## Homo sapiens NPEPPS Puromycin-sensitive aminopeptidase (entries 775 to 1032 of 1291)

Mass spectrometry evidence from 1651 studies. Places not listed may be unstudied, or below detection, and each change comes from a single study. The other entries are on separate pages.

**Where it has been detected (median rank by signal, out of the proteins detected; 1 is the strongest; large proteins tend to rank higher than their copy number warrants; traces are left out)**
TIG-3 cells	#1100 of 6700 (1 study)
glioblastoma stem cells	#740 of 2900 (2 studies, 360 to 1100)
HFF cells infected with parasites (Toxoplasma gondii with Homo sapiens)	#870 of 4000 (1 study)
ovary	#830 of 3600 (2 studies, 620 to 1000)
keratinocytes	#890 of 4100 (6 studies, 550 to 950)
pelvis	#1000 of 5400 (1 study)
OMM2.5 cells	#810 of 3400 (1 study)
MUTZ-3 cells	#900 of 4200 (1 study)
oral squamous cell carcinoma	#950 of 4600 (1 study)
monocytes	#760 of 2900 (4 studies, 420 to 780)
143B cells	#950 of 4500 (1 study)
gastric tumor tissue	#540 of 1500 (1 study)
myotubes	#710 of 2500 (3 studies, 77 to 1100)
monocyte-derived macrophages	#890 of 3900 (10 studies, middle half 460 to 1100)
circulating osteoprogenitor cells	#770 of 2900 (1 study)
amniotic fluid cells	#600 of 1800 (3 studies, 550 to 930)
liver	#990 of 4700 (21 studies, middle half 750 to 1400)
rectal cancer	#910 of 4000 (1 study)
drain fluid	#560 of 1500 (1 study)
bone marrow	#900 of 3800 (2 studies, 530 to 1300)
iPSC-derived neural stem cells (Homo sapiens with Zika virus)	#560 of 1500 (1 study)
skin mast cells	#790 of 2900 (1 study)
SK-MEL-147 cells	#1300 of 8000 (1 study)
thrombus	#620 of 1800 (2 studies, 340 to 900)
HEK293T cells (Homo sapiens with Human immunodeficiency virus 2)	#420 of 810 (1 study)
BT40 cells	#1000 of 4600 (1 study)
imBMEP-A cells	#890 of 3500 (1 study)
surgical drain fluid	#620 of 1700 (1 study)
A375R cells	#1100 of 5600 (1 study)
B-ALL cells	#640 of 1800 (1 study)
OCI cells	#820 of 2900 (1 study)
bone marrow reticulocytes	#640 of 1700 (1 study)
femoral artery	#930 of 3600 (1 study)
gingiva	#600 of 1400 (1 study)
IMR-32 cells	#900 of 3200 (1 study)
mature scar	#600 of 1400 (1 study)
RH36 cells	#1000 of 4300 (1 study)
gastric tumor stroma	#640 of 1500 (1 study)
transplanted colon organoids	#1100 of 4700 (1 study)
sonicate fluid	#710 of 1900 (2 studies, 550 to 880)
menstrual blood-derived mesenchymal stem cells	#600 of 1300 (1 study)
arterial media	#430 of 670 (1 study)
skull bone marrow	#1100 of 4300 (1 study)
PEO1 cells	#1300 of 6300 (1 study)
intestine	#820 of 2400 (2 studies, 280 to 1400)
thyroid	#750 of 1900 (3 studies, 180 to 990)
vertebral bone marrow	#470 of 760 (1 study)
alveolar type 2 epithelial cells	#880 of 2600 (1 study)
primary hepatocytes	#1300 of 5400 (2 studies, 1200 to 1300)
adipose-derived stem cells	#960 of 3100 (1 study)
wound fluid	#480 of 750 (1 study)
oral squamous cell carcinoma tissue	#720 of 1700 (1 study)
SK-N-BE(2)-C cells	#1200 of 4700 (1 study)
skull	#1100 of 4200 (2 studies, 960 to 1300)
urine	#740 of 1700 (6 studies, 240 to 960)
melanoma tumor	#920 of 2700 (1 study)
MDA-MB-435 cells	#800 of 2000 (1 study)
epiretinal membrane	#610 of 1200 (1 study)
HEK293T cells (Homo sapiens with Human immunodeficiency virus 1)	#510 of 800 (1 study)
VL-17A cells	#1400 of 6100 (1 study)
leukocytes	#540 of 880 (1 study)
placental villi (Homo sapiens with Zika virus)	#1000 of 3200 (1 study)
Caki-2 cells	#550 of 910 (1 study)
CD4+ CAR-T cells	#1300 of 5100 (1 study)
lymph node	#820 of 2000 (1 study)
decidua	#800 of 1900 (1 study)
lung airway cells	#710 of 1500 (1 study)
tumor-associated macrophages	#1300 of 4700 (2 studies, 290 to 2200)
HGEK-16 gingival keratinocytes (Homo sapiens with Aggregatibacter actinomycetemcomitans)	#1100 of 3300 (1 study)
iPSC-derived skeletal muscle cells	#640 of 1200 (1 study)
BPH1 cells	#740 of 1600 (1 study)
liver microtissues	#680 of 1300 (1 study)
SK-BR-3 cells	#1400 of 5600 (3 studies, 190 to 2200)
bile	#850 of 2000 (2 studies, 830 to 880)
HGEK-16 gingival keratinocytes (Homo sapiens with Aggregatibacter aphrophilus with Aggregatibacter actinomycetemcomitans)	#1100 of 3300 (1 study)
lung alveoli	#790 of 1700 (1 study)
lung adenocarcinoma cells	#1600 of 7100 (2 studies, 630 to 2600)
semen	#540 of 780 (1 study)
differentiated neurons	#1100 of 3200 (1 study)
olfactory mucosa	#1100 of 3300 (1 study)
sural nerve	#600 of 920 (1 study)
H1944 cells	#1000 of 2700 (1 study)
HFE145 cells	#980 of 2400 (1 study)
placental villi	#1100 of 3200 (1 study)
cerebrospinal fluid	#690 of 1200 (8 studies, middle half 580 to 790)
OV231 cells	#1700 of 7200 (1 study)
gastric tumor tissue immune cells	#830 of 1600 (1 study)
hepatocytes	#1200 of 3500 (7 studies, 960 to 1900)
HepaRG cells	#970 of 2200 (3 studies, 500 to 1000)
HGEK-16 gingival keratinocytes	#1200 of 3100 (1 study)
OMM2.3 cells	#1200 of 3300 (1 study)
SupT1 cells	#1000 of 2300 (1 study)
SF188 cells	#1100 of 2800 (1 study)
pelvis bone marrow	#1600 of 5500 (1 study)
LN-18 cells	#1000 of 2300 (1 study)
HGEK-16 gingival keratinocytes (Homo sapiens with Aggregatibacter aphrophilus)	#1200 of 3300 (1 study)
duodenum	#800 of 1300 (2 studies, 750 to 840)
spleen	#1200 of 3200 (1 study)
bile duct	#1500 of 4600 (1 study)
HCT-15 cells	#1700 of 5900 (2 studies, 270 to 3100)
infected red blood cells (Plasmodium falciparum with Homo sapiens)	#970 of 1900 (1 study)
aqueous humor	#870 of 1500 (2 studies, 730 to 1000)
bone marrow plasma cells	#1400 of 3900 (1 study)
terminal ileum	#900 of 1500 (1 study)
intermediate monocytes	#1500 of 4100 (1 study)
proximal colon	#920 of 1600 (1 study)
distal colon	#930 of 1600 (1 study)
N/TERT-1 keratinocytes	#2000 of 6900 (1 study)
HK-2 cells	#1700 of 4600 (2 studies, 1200 to 2100)
hepatocyte spheroids	#1500 of 3200 (3 studies, 1200 to 1600)
Huh-7 Lunet cells	#1400 of 2700 (1 study)
NUGC-4 cells	#1400 of 2300 (1 study)
MKN45 cells	#1500 of 2400 (1 study)
CuFi-5 cells	#1900 of 3700 (1 study)
vertebra bone marrow	#2400 of 5400 (1 study)
intracellular in epithelial cells (Pseudomonas aeruginosa with Homo sapiens)	#2100 of 4200 (1 study)
dental plaque (microbial community with Homo sapiens)	#1700 of 2500 (1 study)
HSC-6 cells	#1900 of 3200 (1 study)
mammary xenograft tumor (Homo sapiens with Mus musculus)	#3100 of 8100 (1 study)

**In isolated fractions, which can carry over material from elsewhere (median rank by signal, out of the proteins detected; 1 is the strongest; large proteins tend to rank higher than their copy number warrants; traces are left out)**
LS1034 cells, culture medium	#64 of 5700 (1 study)
hippocampus, lysis buffer extract	#66 of 4300 (1 study)
retina, lysis buffer extract	#75 of 4400 (1 study)
HCT116 cells, cytoplasm	#72 of 3000 (2 studies, 51 to 92)
colorectal cancer cell lines, culture medium	#84 of 4100 (1 study)
lung cancer cell lines, culture medium	#89 of 4100 (1 study)
fibroblasts, cytosol	#110 of 6100 (1 study)
spinal cord, synaptoneurosomes	#110 of 5500 (1 study)
fibroblasts, cytosol (Homo sapiens with Murine respirovirus)	#120 of 5900 (1 study)
pancreatic cancer cell lines, culture medium	#92 of 2900 (2 studies, 71 to 110)
PC-3 cells, extracellular vesicles	#82 of 2300 (2 studies, 40 to 120)
LNCaP cells, extracellular vesicles	#110 of 3800 (1 study)
white matter, extracellular vesicles	#100 of 3500 (1 study)
retina, RIPA buffer extract	#120 of 4600 (1 study)
myotubes, culture medium	#98 of 2500 (1 study)
brain, total lysate	#65 of 1100 (1 study)
JEG-3 cells, extracellular vesicles (Homo sapiens with Zika virus)	#80 of 1600 (1 study)
HEK293 cells, cytosol	#95 of 2200 (2 studies, 68 to 120)
cancer-associated fibroblasts, culture medium	#130 of 4100 (1 study)
iPSC-derived cortical neurons, insoluble fraction	#130 of 3200 (1 study)
endometrial stromal cells, culture medium	#55 of 620 (1 study)
MIA PaCa-2 cells, soluble fraction	#100 of 2000 (1 study)
nasal epithelial cells, mucus	#150 of 4000 (1 study)
cerebral cortex, synaptoneurosomes	#180 of 5400 (1 study)
pancreatic ductal adenocarcinoma cells, secretome	#140 of 3100 (1 study)
DiFi cells, supermeres	#86 of 1100 (2 studies, 38 to 130)
prefrontal cortex, large extracellular vesicles	#85 of 1100 (1 study)
metastatic melanoma tissue, extracellular vesicles	#210 of 6000 (1 study)
HEK293 cells, soluble fraction	#180 of 4300 (1 study)
H3255 cells, culture medium	#82 of 840 (1 study)
PANC-1 cells, culture medium	#150 of 2800 (1 study)
MDA-MB-231 cells, sheddome supernatant	#130 of 2100 (1 study)
HBEC3-KT cells, culture medium	#61 of 460 (1 study)
HEK293 cells, culture medium	#140 of 2500 (1 study)
SW480 cells, culture medium	#200 of 5100 (1 study)
H1703 cells, culture medium	#95 of 1100 (1 study)
H522 cells, culture medium	#100 of 1300 (1 study)
HPDE H6c7 cells, culture medium	#66 of 510 (1 study)
bronchial epithelial cells, mucus	#190 of 4000 (1 study)
substantia nigra pars compacta, neuromelanin granules	#100 of 1200 (1 study)
MDA-MB-231 cells, culture medium	#150 of 2500 (2 studies, 120 to 180)
pancreatic cancer cell lines, cell surface	#190 of 3600 (1 study)
glioblastoma cells, culture medium	#150 of 2300 (2 studies, 25 to 280)
LAPC-4 cells, extracellular vesicles	#250 of 5600 (1 study)
KM12L4a cells, culture medium	#180 of 2700 (1 study)
hippocampus, RIPA buffer extract	#220 of 4200 (1 study)
HEK293F cells, cytosol	#180 of 2900 (1 study)
1411H cells, culture medium	#110 of 990 (1 study)
bronchoalveolar lavage fluid, depleted of abundant proteins	#120 of 1200 (2 studies, 110 to 130)
angular gyrus, sarkosyl-insoluble fraction	#310 of 7500 (1 study)
JEG-3 cells, extracellular vesicles	#140 of 1600 (1 study)
Brodmann area 39 cortex, sarkosyl-insoluble fraction	#130 of 1200 (1 study)
H1650 cells, culture medium	#100 of 730 (1 study)
MCF7 cells, cytosol	#110 of 810 (1 study)
fetal cortex cerebroids, cellular CHAPS-soluble fraction	#200 of 2700 (1 study)
C-33 A cells, cytoplasm	#180 of 2300 (1 study)
angular gyrus, Sarkosyl-soluble fraction	#240 of 4000 (1 study)
RKO cells, culture medium	#180 of 2200 (1 study)
Huh7 cells, cytoplasm	#290 of 5700 (1 study)
MEG-01 cells, secretome	#190 of 2300 (1 study)
DOK cells, migrasomes	#190 of 2300 (1 study)
HCC4011 cells, culture medium	#120 of 850 (1 study)
frontal cortex, aggregate-depleted supernatant	#160 of 1500 (1 study)
HEK293T cells, microsomes	#330 of 6400 (1 study)
HCA2 fibroblasts, cytosol	#71 of 300 (1 study)
A549 cells, late endosomes (Homo sapiens with Influenza A virus)	#350 of 7200 (1 study)
A431 cells, culture medium	#140 of 1100 (1 study)
bronchial epithelial cells, apical secretome	#94 of 500 (1 study)
H2228 cells, culture medium	#150 of 1300 (1 study)
neutrophils, cytosol	#160 of 1500 (1 study)
virions (Human betaherpesvirus 5 with Homo sapiens)	#220 of 2800 (1 study)
frontal cortex, high-speed pellet	#140 of 1100 (1 study)
brain, extracellular vesicles	#210 of 2400 (2 studies)
HaCaT cells, culture medium	#130 of 890 (2 studies)
plasma cells, cell surface	#260 of 3500 (1 study)
prefrontal cortex, small extracellular vesicles	#92 of 440 (1 study)
trophectoderm stem cells, extracellular vesicles	#210 of 2300 (1 study)
IMR-90 cells, soluble fraction	#370 of 7100 (1 study)
AMO-1 cells, cell surface	#230 of 2600 (3 studies, 210 to 610)
HCC4006 cells, culture medium	#130 of 850 (1 study)
K562 cells, NP-40-soluble fraction	#330 of 5400 (1 study)
SW1573 cells, culture medium	#140 of 970 (1 study)
HEK293F cells, cytoplasm	#360 of 5700 (1 study)
BEAS-2B cells, cytoplasm	#300 of 3800 (1 study)
MCF10A cells, extracellular vesicles	#180 of 1300 (2 studies, 140 to 220)
L363 cells, cell surface	#270 of 3000 (1 study)
MIA PaCa-2 cells, culture medium	#250 of 2600 (2 studies, 210 to 300)
MDA-MB-231 cells, cytosol	#320 of 4200 (1 study)
salivary pellicle, pellicle	#110 of 450 (1 study)
blood plasma, depleted of abundant proteins	#300 of 3500 (2 studies, 82 to 520)
16HBE14o- cells, extracellular vesicles	#140 of 830 (1 study)
brain microvascular endothelial cells, culture medium	#210 of 1700 (1 study)
foreskin fibroblasts, cytoplasm	#390 of 5900 (1 study)
HEK293T cells, FUS droplets	#250 of 2400 (1 study)
HBEC34-KT cells, culture medium	#360 of 5000 (1 study)
786-O cells, extracellular vesicles	#140 of 690 (1 study)
naive pluripotent stem cells, chromatin	#390 of 5600 (1 study)
Expi293F cells, extracellular vesicles	#290 of 2900 (1 study)
ARH-77 cells, cell surface	#270 of 2500 (1 study)
blood, depleted of abundant proteins	#140 of 710 (1 study)
HUVEC, culture medium	#310 of 3100 (1 study)
induced pluripotent stem cells, culture medium	#220 of 1600 (1 study)
DiFi cells, extracellular nanoparticles	#210 of 1300 (1 study)
A549 cells, culture medium	#310 of 2900 (2 studies, 250 to 360)
EBV B lymphoblastoid cells, cell surface	#300 of 2700 (1 study)
lens, urea-insoluble fraction	#120 of 400 (1 study)
BEL-1 cells, cell surface	#280 of 2300 (1 study)
SH-SY5Y cells, mitochondria	#320 of 3000 (1 study)
MCF-7 cells, extracellular vesicles	#270 of 2100 (3 studies, 82 to 360)
HEK293T cells, culture medium	#240 of 1600 (1 study)
pancreatic stellate cells, culture medium	#280 of 2100 (1 study)
retina, extracellular vesicles	#220 of 1300 (1 study)
PANC-1 cells, extracellular vesicles	#310 of 2500 (1 study)
appendix, lysosome-enriched fraction	#290 of 2100 (1 study)
RPMI 8226 cells, cell surface	#330 of 2900 (2 studies, 260 to 410)
engineered vascular tissue, soluble extract	#560 of 8100 (1 study)
H1975 cells, culture medium	#190 of 920 (2 studies, 110 to 270)
SiHa cells, cytoplasm	#300 of 2200 (1 study)
pancreatic cancer cell lines, nucleus	#340 of 2800 (1 study)
keratinocytes, culture medium	#260 of 1600 (1 study)
seminal plasma, extracellular vesicles	#310 of 2200 (1 study)
3D bone model, culture medium	#310 of 2300 (1 study)
breast cancer cell lines, culture medium	#250 of 1500 (1 study)
skin, cellular extract	#260 of 1500 (1 study)
MHCC97L cells, culture medium	#220 of 1100 (1 study)
HCT116 cells, membranes	#380 of 3100 (2 studies, 340 to 420)
kidney organoids, cellular fraction	#440 of 4100 (1 study)
cingulate gyrus, sarkosyl-insoluble fraction	#230 of 1100 (1 study)
trophectoderm stem cells, nanovesicles	#320 of 2100 (1 study)
iPSC-derived astrocytes, culture medium	#390 of 3100 (1 study)
KOPN-8 cells, cell surface	#330 of 2100 (1 study)
amniotic epithelial cells, culture medium	#210 of 890 (1 study)
THP-1 cells, culture medium	#320 of 2000 (1 study)
glioblastoma cells, mitochondria-associated membranes	#620 of 7500 (1 study)
brain, sarkosyl-insoluble fraction	#360 of 2500 (1 study)
amniotic fluid, extracellular vesicles	#420 of 3400 (3 studies, 370 to 480)
platelets, secretome	#320 of 1900 (1 study)
H69AR cells, membranes	#210 of 830 (1 study)
engineered vascular tissue, ECM-enriched extract (guanidine)	#650 of 7800 (1 study)